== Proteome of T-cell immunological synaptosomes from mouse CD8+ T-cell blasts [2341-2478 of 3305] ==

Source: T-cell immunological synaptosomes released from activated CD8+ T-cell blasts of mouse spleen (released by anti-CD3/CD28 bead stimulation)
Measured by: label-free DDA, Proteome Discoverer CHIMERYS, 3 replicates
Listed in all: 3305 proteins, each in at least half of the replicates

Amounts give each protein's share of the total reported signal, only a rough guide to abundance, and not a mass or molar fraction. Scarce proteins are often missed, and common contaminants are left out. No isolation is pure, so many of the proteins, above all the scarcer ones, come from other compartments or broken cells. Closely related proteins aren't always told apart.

Ftsj3: 6.5 ppm, seen in 2 of 3; Mrps11: 6.5 ppm; Ccdc47: 6.4 ppm, seen in 2 of 3; Atp7a: 6.4 ppm; Mgat2: 6.4 ppm; Tfam: 6.4 ppm; Xrn1: 6.4 ppm; Tcea1: 6.4 ppm; Ap4e1: 6.3 ppm; Rock2: 6.3 ppm, seen in 2 of 3; Zw10: 6.3 ppm; Ric8a: 6.3 ppm; Fhl3: 6.3 ppm; Ythdc2: 6.3 ppm; Epn1: 6.3 ppm; Rcsd1: 6.3 ppm; Sucla2: 6.3 ppm, seen in 2 of 3; Lrrc40: 6.3 ppm; Ddx56: 6.3 ppm; Gak: 6.3 ppm; Prim1: 6.2 ppm, seen in 2 of 3; Timm50: 6.2 ppm; Osbpl9: 6.2 ppm; Pfas: 6.2 ppm; Hira: 6.2 ppm; Myg1: 6.2 ppm, seen in 2 of 3; Tnfaip8l1: 6.2 ppm; Dglucy: 6.2 ppm.
Pfdn2: 6.2 ppm; Tsn: 6.2 ppm; Atl3: 6.2 ppm, seen in 2 of 3; Tmem87a: 6.2 ppm; Hspa1b: 6.2 ppm, seen in 2 of 3; Cog7: 6.1 ppm; Mrps22: 6.1 ppm, seen in 2 of 3; Ube2z: 6.1 ppm; Crmp1: 6.1 ppm, seen in 2 of 3; Chp1: 6.1 ppm; Tbl1xr1: 6.1 ppm; Stx6: 6.1 ppm; Bcat2: 6.1 ppm; Ints14: 6.1 ppm, seen in 2 of 3; Eno3: 6.1 ppm, seen in 2 of 3; Eif2b5: 6 ppm; Stx12: 6 ppm; Pmpca: 6 ppm; Csnk2a2: 6 ppm; Gfm1: 6 ppm; Ptger4: 6 ppm; Nck2: 6 ppm; Manf: 6 ppm; Gipc1: 6 ppm; Ivns1abp: 6 ppm, seen in 2 of 3; Ppm1h: 6 ppm; Ssr4: 6 ppm; Tmem209: 5.9 ppm, seen in 2 of 3.
Rbm12b2: 5.9 ppm; Atp6v1h: 5.9 ppm; Ubac2: 5.9 ppm; Ndrg3: 5.9 ppm; Nedd9: 5.9 ppm; Mbd3: 5.9 ppm; Samm50: 5.9 ppm; Atp6ap1: 5.9 ppm; Ddx50: 5.9 ppm; Dctn2: 5.9 ppm; Keap1: 5.9 ppm, seen in 2 of 3; Ptprs: 5.8 ppm; Ubqln1: 5.8 ppm, seen in 2 of 3; Smg8: 5.8 ppm; Sepsecs: 5.8 ppm, seen in 2 of 3; Dhx8: 5.8 ppm, seen in 2 of 3; Prpf6: 5.8 ppm; Appl1: 5.8 ppm; Endod1: 5.8 ppm, seen in 2 of 3; Ykt6: 5.8 ppm; Triobp: 5.8 ppm; Ubr5: 5.8 ppm; Cdk5rap3: 5.8 ppm; Dcun1d1: 5.8 ppm; Rigi: 5.7 ppm; Gga1: 5.7 ppm; Xrcc6: 5.7 ppm, seen in 2 of 3; Man1a2: 5.7 ppm.
Colgalt1: 5.7 ppm, seen in 2 of 3; Map1lc3b: 5.7 ppm; Nfkbid: 5.7 ppm; Dennd1b: 5.7 ppm; Wbp2: 5.6 ppm, seen in 2 of 3; Skic8: 5.6 ppm; Ubash3b: 5.6 ppm; Spr: 5.6 ppm; Fam177a1: 5.6 ppm; Ldb1: 5.6 ppm, seen in 2 of 3; E2f4: 5.6 ppm; Pls3: 5.6 ppm, seen in 2 of 3; Wdr82: 5.6 ppm, seen in 2 of 3; Cd274: 5.6 ppm; Tomm40: 5.6 ppm; Ammecr1: 5.6 ppm; Vcl: 5.6 ppm; Rint1: 5.6 ppm; Lpp: 5.6 ppm, seen in 2 of 3; Mcl1: 5.5 ppm; Vps26a: 5.5 ppm; Nop14: 5.5 ppm; Paxbp1: 5.5 ppm; Txnl4a: 5.5 ppm; Ubtf: 5.5 ppm, seen in 2 of 3; Cdv3: 5.5 ppm; Rbbp4: 5.5 ppm, seen in 2 of 3; Ambra1: 5.5 ppm, seen in 2 of 3.
Brd2: 5.5 ppm; Erg28: 5.4 ppm; Slfn2: 5.4 ppm; Trmt2a: 5.4 ppm, seen in 2 of 3; Atp13a1: 5.4 ppm, seen in 2 of 3; Cyc1: 5.4 ppm; Mrps7: 5.4 ppm; Dido1: 5.4 ppm, seen in 2 of 3; Cnpy3: 5.4 ppm; Sp110: 5.4 ppm, seen in 2 of 3; Alg5: 5.4 ppm; Pds5b: 5.3 ppm; Utp18: 5.3 ppm, seen in 2 of 3; Crocc: 5.3 ppm, seen in 2 of 3; Pus7: 5.3 ppm; Prpf31: 5.3 ppm, seen in 2 of 3; Apeh: 5.3 ppm; Raver1: 5.3 ppm, seen in 2 of 3; Psmg1: 5.3 ppm; Jak2: 5.3 ppm; Cops6: 5.3 ppm; Eif2b2: 5.3 ppm; Nanp: 5.2 ppm; Scly: 5.2 ppm, seen in 2 of 3; Ier3ip1: 5.2 ppm; Ndufs1: 5.2 ppm.